## Vitamin K-dependent protein Z (PROZ), Homo sapiens

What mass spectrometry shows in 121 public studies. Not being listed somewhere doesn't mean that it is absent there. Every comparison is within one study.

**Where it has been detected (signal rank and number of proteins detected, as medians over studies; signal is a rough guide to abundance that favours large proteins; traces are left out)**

  urine [rank 130 of 700 (16 studies, middle half 93 to 190)]
  kidney stone [rank 130 of 400 (1 study)]
  dentin [rank 83 of 120 (1 study)]
  vertebral bone [rank 170 of 360 (1 study)]
  blood serum [rank 210 of 440 (16 studies, middle half 190 to 240)]
  blood plasma [rank 220 of 440 (34 studies, middle half 200 to 250)]
  follicular fluid [rank 340 of 980 (1 study)]
  exhaled breath condensate [rank 180 of 270 (1 study)]
  carotid atherosclerotic plaque [rank 800 of 4400 (1 study)]
  synovial fluid [rank 270 of 490 (1 study)]
  surgical drain fluid [rank 520 of 1700 (1 study)]
  drain fluid [rank 550 of 1500 (1 study)]
  skull bone marrow [rank 1100 of 4300 (1 study)]
  skull [rank 1200 of 4200 (2 studies, 860 to 1500)]
  aortic valve [rank 1200 of 3800 (1 study)]
  amniotic fluid [rank 810 of 1700 (2 studies, 530 to 1100)]
  cerebrospinal fluid [rank 680 of 1200 (5 studies, 480 to 1100)]
  aqueous humor [rank 860 of 1500 (2 studies, 660 to 1000)]
  infected red blood cells (Plasmodium falciparum with Homo sapiens) [rank 1100 of 1900 (1 study)]
  bronchoalveolar lavage fluid [rank 1200 of 1800 (1 study)]
  sonicate fluid [rank 1700 of 2700 (1 study)]
  breast [rank 3700 of 7300 (1 study)]
  synovial membrane [rank 4000 of 7000 (1 study)]
  liver spheroids [rank 4100 of 5900 (1 study)]

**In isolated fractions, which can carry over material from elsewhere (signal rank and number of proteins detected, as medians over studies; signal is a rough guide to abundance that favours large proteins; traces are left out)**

  urine, extracellular vesicles [rank 150 of 1400 (6 studies, 21 to 340)]
  blood serum, depleted of abundant proteins [rank 130 of 960 (4 studies, 77 to 170)]
  blood plasma, depleted of abundant proteins [rank 150 of 930 (16 studies, middle half 140 to 190)]
  colorectal cancer organoids, culture medium [rank 940 of 3700 (1 study)]

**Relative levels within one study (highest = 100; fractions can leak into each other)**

  skull 100, pelvis 17
  fractions of blood plasma: depleted of abundant proteins 100, whole 46, extracellular vesicles 29

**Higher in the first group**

  aortic valve tissue from human patients; severe calcific aortic stenosis vs non-stenotic controls: 12× (n=9)
  blood plasma of children; MIS-C fully recovered vs MIS-C acute stage: 1.8× (n=8)
  cerebrospinal fluid from human patients; subarachnoid hemorrhage vs control: 2.6× (n=4)
  tissue-engineered human veins; reconditioning with whole blood vs decellularized: 3.2× (n=15)

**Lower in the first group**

  blood plasma of children; MIS-C acute stage vs febrile viral infection: 1.6× (n=16)
  blood plasma fractions of elderly patients after depletion of abundant proteins; activated platelet-rich plasma vs platelet-poor plasma: 1.8× (n=32)
  high-abundance-protein-depleted serum from adult humans; COVID-19 patients vs healthy controls: 1.4× (n=7)
  serum from mothers in a mother-infant cohort; 3 months postpartum vs third trimester of pregnancy: 2.3× (n=22)
  serum from human adults; ARDS vs healthy controls: 2× (n=5)
  surgically resected breast tissue from patients with triple-negative breast cancer; triple-negative breast tumor vs matched adjacent non-tumor tissue: 5.2× (n=9)
  postoperative abdominal drain fluid of patients after gastrointestinal surgery, postoperative day 4; leakage vs no leakage on postoperative day 4: 3× (n=8)
  sonicate fluid from arthroplasty components removed at revision surgery from people; periprosthetic joint infection vs non-infectious arthroplasty failure: 1.7× (n=24)
  urine of adult people; CKD stage 5 vs healthy controls: 6.2× (n=6)
  urine of adult people; CKD stage 5 vs CKD stage 1: 5.3× (n=9)
  urine of human adults; Crohn's disease vs healthy controls: 1.6× (n=50)
  urine of people in living kidney transplantation; recipients 4 weeks after transplantation vs donors before transplantation: 3.3× (n=23)

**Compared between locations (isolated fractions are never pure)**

  Homo sapiens; skull vs pelvis: 5× higher (n=15)
  Homo sapiens; skull vs vertebra: 5.4× higher (n=15)
  Homo sapiens; synovial fluid vs blood plasma: 2× lower (n=9)